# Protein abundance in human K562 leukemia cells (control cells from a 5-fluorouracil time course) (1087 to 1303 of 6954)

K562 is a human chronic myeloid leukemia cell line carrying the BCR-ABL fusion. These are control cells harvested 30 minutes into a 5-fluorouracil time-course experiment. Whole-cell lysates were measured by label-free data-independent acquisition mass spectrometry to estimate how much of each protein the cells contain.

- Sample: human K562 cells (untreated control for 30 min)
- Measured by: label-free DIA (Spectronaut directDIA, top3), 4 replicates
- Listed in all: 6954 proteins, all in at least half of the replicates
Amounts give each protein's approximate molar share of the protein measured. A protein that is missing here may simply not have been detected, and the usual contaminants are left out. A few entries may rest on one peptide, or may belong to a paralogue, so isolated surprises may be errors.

gene	accession	protein_name	amount (%)
CTNNBL1	Q8WYA6	Beta-catenin-like protein 1	0.014
GET3	O43681	ATPase GET3	0.014
HCFC1	P51610	Host cell factor 1	0.014
MTA2	O94776	Metastasis-associated protein MTA2	0.014
WDR12	Q9GZL7	Ribosome biogenesis protein WDR12	0.014
PPP2R5D	Q14738	Serine/threonine-protein phosphatase 2A 56 kDa regulatory subunit delta isoform	0.014
SEC24C	P53992	Protein transport protein Sec24C	0.014
TPMT	P51580	Thiopurine S-methyltransferase	0.014
DNASE2	O00115	Deoxyribonuclease-2-alpha	0.014
ITPA	Q9BY32	Inosine triphosphate pyrophosphatase	0.014
PSMD6	Q15008	26S proteasome non-ATPase regulatory subunit 6	0.014
DCXR	Q7Z4W1	L-xylulose reductase	0.014
PDLIM5	Q96HC4	PDZ and LIM domain protein 5	0.014
DDX23	Q9BUQ8	Probable ATP-dependent RNA helicase DDX23	0.014
TMED5	Q9Y3A6	Transmembrane emp24 domain-containing protein 5	0.014
SLC2A3	P11169	Solute carrier family 2, facilitated glucose transporter member 3	0.014
TRIP13	Q15645	Pachytene checkpoint protein 2 homolog	0.014
FKBP8	Q14318	Peptidyl-prolyl cis-trans isomerase FKBP8	0.014
TRA2B	P62995	Transformer-2 protein homolog beta	0.014
NFKB2	Q00653	Nuclear factor NF-kappa-B p100 subunit	0.014
SEC22B	O75396	Vesicle-trafficking protein SEC22b	0.014
CNN2	Q99439	Calponin-2	0.014
CCDC124	Q96CT7	Coiled-coil domain-containing protein 124	0.014
AASDHPPT	Q9NRN7	L-aminoadipate-semialdehyde dehydrogenase-phosphopantetheinyl transferase	0.014
PBK	Q96KB5	Lymphokine-activated killer T-cell-originated protein kinase	0.014
SF3B6	Q9Y3B4	Splicing factor 3B subunit 6	0.014
STOM	P27105	Stomatin	0.014
ARL8A	Q96BM9	ADP-ribosylation factor-like protein 8A	0.014
HSPA14	Q0VDF9	Heat shock 70 kDa protein 14	0.014
TBRG4	Q969Z0	FAST kinase domain-containing protein 4	0.014
GNPDA1	P46926	Glucosamine-6-phosphate deaminase 1	0.013
SLC25A24	Q6NUK1	Mitochondrial adenyl nucleotide antiporter SLC25A24	0.013
CNPY3	Q9BT09	Protein canopy homolog 3	0.013
SMARCA4	P51532	SWI/SNF-related matrix-associated actin-dependent regulator of chromatin subfamily A member 4	0.013
NUP62	P37198	Nuclear pore glycoprotein p62	0.013
PSMG2	Q969U7	Proteasome assembly chaperone 2	0.013
CHMP1A	Q9HD42	Charged multivesicular body protein 1a	0.013
CIT	O14578	Citron Rho-interacting kinase	0.013
DARS2	Q6PI48	Aspartate--tRNA ligase, mitochondrial	0.013
ACTBL2	Q562R1	Beta-actin-like protein 2	0.013
CYB5B	O43169	Cytochrome b5 type B	0.013
POLR1C	O15160	DNA-directed RNA polymerases I and III subunit RPAC1	0.013
USP7	Q93009	Ubiquitin carboxyl-terminal hydrolase 7	0.013
PLOD3	O60568	Multifunctional procollagen lysine hydroxylase and glycosyltransferase LH3	0.013
PICALM	Q13492	Phosphatidylinositol-binding clathrin assembly protein	0.013
CBR1	P16152	Carbonyl reductase [NADPH] 1	0.013
HNRNPH2	P55795	Heterogeneous nuclear ribonucleoprotein H2	0.013
GRSF1	Q12849	G-rich sequence factor 1	0.013
VKORC1	Q9BQB6	Vitamin K epoxide reductase complex subunit 1	0.013
P4HA2	O15460	Prolyl 4-hydroxylase subunit alpha-2	0.013
UBLCP1	Q8WVY7	Ubiquitin-like domain-containing CTD phosphatase 1	0.013
DYNLRB1	Q9NP97	Dynein light chain roadblock-type 1	0.013
ITGB1	P05556	Integrin beta-1	0.013
HMGN2	P05204	Non-histone chromosomal protein HMG-17	0.013
GPX4	P36969	Phospholipid hydroperoxide glutathione peroxidase GPX4	0.013
PSMB4	P28070	Proteasome subunit beta type-4	0.013
NFATC4	Q14934	Nuclear factor of activated T-cells, cytoplasmic 4	0.013
CHPF	Q8IZ52	Chondroitin sulfate synthase 2	0.013
OCIAD1	Q9NX40	OCIA domain-containing protein 1	0.013
TXNRD2	Q9NNW7	Thioredoxin reductase 2, mitochondrial	0.013
EXOSC8	Q96B26	Exosome complex component RRP43	0.013
DIAPH1	O60610	Protein diaphanous homolog 1	0.013
CBX5	P45973	Chromobox protein homolog 5	0.013
USP15	Q9Y4E8	Ubiquitin carboxyl-terminal hydrolase 15	0.013
NOC2L	Q9Y3T9	Nucleolar complex protein 2 homolog	0.013
DNAJC7	Q99615	DnaJ homolog subfamily C member 7	0.013
GNS	P15586	N-acetylglucosamine-6-sulfatase	0.013
TMX1	Q9H3N1	Thioredoxin-related transmembrane protein 1	0.013
METAP1	P53582	Methionine aminopeptidase 1	0.013
LETM1	O95202	Mitochondrial proton/calcium exchanger protein	0.013
NUP93	Q8N1F7	Nuclear pore complex protein Nup93	0.013
AP1G1	O43747	AP-1 complex subunit gamma-1	0.013
ECI2	O75521	Enoyl-CoA delta isomerase 2	0.013
TYMS	P04818	Thymidylate synthase	0.013
CPNE3	O75131	Copine-3	0.013
DNAJB1	P25685	DnaJ homolog subfamily B member 1	0.013
SMC4	Q9NTJ3	Structural maintenance of chromosomes protein 4	0.013
CISD2	Q8N5K1	CDGSH iron-sulfur domain-containing protein 2	0.013
OSBP	P22059	Oxysterol-binding protein 1	0.013
KIF2A	O00139	Kinesin-like protein KIF2A	0.013
GBE1	Q04446	1,4-alpha-glucan-branching enzyme	0.013
PUF60	Q9UHX1	Poly(U)-binding-splicing factor PUF60	0.013
U2SURP	O15042	U2 snRNP-associated SURP motif-containing protein	0.013
PHF5A	Q7RTV0	PHD finger-like domain-containing protein 5A	0.013
NAXE	Q8NCW5	NAD(P)H-hydrate epimerase	0.013
PLOD1	Q02809	Procollagen-lysine,2-oxoglutarate 5-dioxygenase 1	0.013
TPT1	P13693	Translationally-controlled tumor protein	0.013
SEC11A	P67812	Signal peptidase complex catalytic subunit SEC11A	0.013
PFDN1	O60925	Prefoldin subunit 1	0.013
PES1	O00541	Pescadillo homolog	0.013
SPN	P16150	Leukosialin	0.013
TECR	Q9NZ01	Very-long-chain enoyl-CoA reductase	0.013
AGK	Q53H12	Acylglycerol kinase, mitochondrial	0.013
PPIG	Q13427	Peptidyl-prolyl cis-trans isomerase G	0.013
COPG2	Q9UBF2	Coatomer subunit gamma-2	0.013
SEPTIN9	Q9UHD8	Septin-9	0.013
NAPG	Q99747	Gamma-soluble NSF attachment protein	0.013
QKI	Q96PU8	KH domain-containing RNA-binding protein QKI	0.013
TCERG1	O14776	Transcription elongation regulator 1	0.013
PSMF1	Q92530	Proteasome inhibitor PI31 subunit	0.013
CYC1	P08574	Cytochrome c1, heme protein, mitochondrial	0.013
SLC25A4	P12235	ADP/ATP translocase 1	0.013
NUDT4	Q9NZJ9	Diphosphoinositol polyphosphate phosphohydrolase 2	0.013
GGCT	O75223	Gamma-glutamylcyclotransferase	0.013
DNHD1	Q96M86	Dynein heavy chain domain-containing protein 1	0.012
UTP15	Q8TED0	U3 small nucleolar RNA-associated protein 15 homolog	0.012
AP3M1	Q9Y2T2	AP-3 complex subunit mu-1	0.012
MAD2L1	Q13257	Mitotic spindle assembly checkpoint protein MAD2A	0.012
PPP6C	O00743	Serine/threonine-protein phosphatase 6 catalytic subunit	0.012
NUP155	O75694	Nuclear pore complex protein Nup155	0.012
COPE	O14579	Coatomer subunit epsilon	0.012
NTPCR	Q9BSD7	Cancer-related nucleoside-triphosphatase	0.012
CA8	P35219	Carbonic anhydrase-related protein	0.012
MRPS22	P82650	Small ribosomal subunit protein mS22	0.012
LSM12	Q3MHD2	Protein LSM12	0.012
PNO1	Q9NRX1	RNA-binding protein PNO1	0.012
EFHD2	Q96C19	EF-hand domain-containing protein D2	0.012
HACD3	Q9P035	Very-long-chain (3R)-3-hydroxyacyl-CoA dehydratase 3	0.012
CYFIP1	Q7L576	Cytoplasmic FMR1-interacting protein 1	0.012
NAA10	P41227	N-alpha-acetyltransferase 10	0.012
PRKACA	P17612	cAMP-dependent protein kinase catalytic subunit alpha	0.012
PSPC1	Q8WXF1	Paraspeckle component 1	0.012
SEC61A1	P61619	Protein transport protein Sec61 subunit alpha isoform 1	0.012
TUBAL3	A6NHL2	Tubulin alpha chain-like 3	0.012
NDUFA5	Q16718	NADH dehydrogenase [ubiquinone] 1 alpha subcomplex subunit 5	0.012
BOP1	Q14137	Ribosome biogenesis protein BOP1	0.012
UTP14A	Q9BVJ6	U3 small nucleolar RNA-associated protein 14 homolog A	0.012
DCTN1	Q14203	Dynactin subunit 1	0.012
EIF2B1	Q14232	Translation initiation factor eIF2B subunit alpha	0.012
CPSF3	Q9UKF6	Cleavage and polyadenylation specificity factor subunit 3	0.012
MSH2	P43246	DNA mismatch repair protein Msh2	0.012
PHYHIP	Q92561	Phytanoyl-CoA hydroxylase-interacting protein	0.012
ROCK1	Q13464	Rho-associated protein kinase 1	0.012
MVD	P53602	Diphosphomevalonate decarboxylase	0.012
PPA2	Q9H2U2	Inorganic pyrophosphatase 2, mitochondrial	0.012
PCK2	Q16822	Phosphoenolpyruvate carboxykinase [GTP], mitochondrial	0.012
GFPT1	Q06210	Glutamine--fructose-6-phosphate aminotransferase [isomerizing] 1	0.012
EPB41	P11171	Protein 4.1	0.012
SUMO1	P63165	Small ubiquitin-related modifier 1	0.012
RRP12	Q5JTH9	RRP12-like protein	0.012
TBL2	Q9Y4P3	Transducin beta-like protein 2	0.012
MRE11	P49959	Double-strand break repair protein MRE11	0.012
STT3B	Q8TCJ2	Dolichyl-diphosphooligosaccharide--protein glycosyltransferase subunit STT3B	0.012
NSDHL	Q15738	Sterol-4-alpha-carboxylate 3-dehydrogenase, decarboxylating	0.012
PPP5C	P53041	Serine/threonine-protein phosphatase 5	0.012
TPX2	Q9ULW0	Targeting protein for Xklp2	0.012
EMD	P50402	Emerin	0.012
ECHS1	P30084	Enoyl-CoA hydratase, mitochondrial	0.012
BPNT1	O95861	3'(2'),5'-bisphosphate nucleotidase 1	0.012
RAB21	Q9UL25	Ras-related protein Rab-21	0.012
GSTK1	Q9Y2Q3	Glutathione S-transferase kappa 1	0.012
ZNRD2	O60232	Protein ZNRD2	0.012
SELENBP1	Q13228	Methanethiol oxidase	0.012
DNAJC9	Q8WXX5	DnaJ homolog subfamily C member 9	0.012
CDC42BPA	Q5VT25	Serine/threonine-protein kinase MRCK alpha	0.012
SUCLG2	Q96I99	Succinate--CoA ligase [GDP-forming] subunit beta, mitochondrial	0.012
RECQL	P46063	ATP-dependent DNA helicase Q1	0.012
VPS29	Q9UBQ0	Vacuolar protein sorting-associated protein 29	0.012
TOMM34	Q15785	Mitochondrial import receptor subunit TOM34	0.012
TCOF1	Q13428	Treacle protein	0.012
BAZ1B	Q9UIG0	Tyrosine-protein kinase BAZ1B	0.012
PPAN	Q9NQ55	Suppressor of SWI4 1 homolog	0.012
REL	Q04864	Proto-oncogene c-Rel	0.012
DPF2	Q92785	Zinc finger protein ubi-d4	0.012
VTA1	Q9NP79	Vacuolar protein sorting-associated protein VTA1 homolog	0.012
RAE1	P78406	mRNA export factor RAE1	0.012
TBL3	Q12788	Transducin beta-like protein 3	0.012
H3-3A	P84243	Histone H3.3	0.012
HDGFL2	Q7Z4V5	Hepatoma-derived growth factor-related protein 2	0.012
CARS1	P49589	Cysteine--tRNA ligase, cytoplasmic	0.012
CORO7	P57737	Coronin-7	0.012
UFD1	Q92890	Ubiquitin recognition factor in ER-associated degradation protein 1	0.012
AP2S1	P53680	AP-2 complex subunit sigma	0.012
CHORDC1	Q9UHD1	Cysteine and histidine-rich domain-containing protein 1	0.012
ACTL6A	O96019	Actin-like protein 6A	0.012
PRPS2	P11908	Ribose-phosphate pyrophosphokinase 2	0.012
NDUFS7	O75251	NADH dehydrogenase [ubiquinone] iron-sulfur protein 7, mitochondrial	0.012
DHX30	Q7L2E3	ATP-dependent RNA helicase DHX30	0.012
CYB5R3	P00387	NADH-cytochrome b5 reductase 3	0.012
CNBP	P62633	CCHC-type zinc finger nucleic acid binding protein	0.012
RAB35	Q15286	Ras-related protein Rab-35	0.012
PSMD9	O00233	26S proteasome non-ATPase regulatory subunit 9	0.012
AKR7A2	O43488	Aflatoxin B1 aldehyde reductase member 2	0.012
HEXA	P06865	Beta-hexosaminidase subunit alpha	0.012
AFG3L2	Q9Y4W6	Mitochondrial inner membrane m-AAA protease component AFG3L2	0.012
WDR36	Q8NI36	WD repeat-containing protein 36	0.012
ACY1	Q03154	Aminoacylase-1	0.012
ATXN2L	Q8WWM7	Ataxin-2-like protein	0.012
CTPS2	Q9NRF8	CTP synthase 2	0.011
NCBP1	Q09161	Nuclear cap-binding protein subunit 1	0.011
DTYMK	P23919	Thymidylate kinase	0.011
MPDU1	O75352	Mannose-P-dolichol utilization defect 1 protein	0.011
SEC23B	Q15437	Protein transport protein Sec23B	0.011
MSH6	P52701	DNA mismatch repair protein Msh6	0.011
GHITM	Q9H3K2	Growth hormone-inducible transmembrane protein	0.011
HELB	Q8NG08	DNA helicase B	0.011
RPS15	P62841	Small ribosomal subunit protein uS19	0.011
PFKP	Q01813	ATP-dependent 6-phosphofructokinase, platelet type	0.011
NUP43	Q8NFH3	Nucleoporin Nup43	0.011
RBM17	Q96I25	Splicing factor 45	0.011
MRPS23	Q9Y3D9	Small ribosomal subunit protein mS23	0.011
ACO1	P21399	Cytoplasmic aconitate hydratase	0.011
RTN3	O95197	Reticulon-3	0.011
GFM1	Q96RP9	Elongation factor G, mitochondrial	0.011
NUP160	Q12769	Nuclear pore complex protein Nup160	0.011
PRKAR2A	P13861	cAMP-dependent protein kinase type II-alpha regulatory subunit	0.011
EIF2B5	Q13144	Translation initiation factor eIF2B subunit epsilon	0.011
SNRPB2	P08579	U2 small nuclear ribonucleoprotein B''	0.011
ROCK2	O75116	Rho-associated protein kinase 2	0.011
MESD	Q14696	LRP chaperone MESD	0.011
AP1M1	Q9BXS5	AP-1 complex subunit mu-1	0.011
AIP	O00170	AH receptor-interacting protein	0.011
CBFB	Q13951	Core-binding factor subunit beta	0.011
EPPK1	P58107	Epiplakin	0.011
MTDH	Q86UE4	Protein LYRIC	0.011
WBP11	Q9Y2W2	WW domain-binding protein 11	0.011
UGGT1	Q9NYU2	UDP-glucose:glycoprotein glucosyltransferase 1	0.011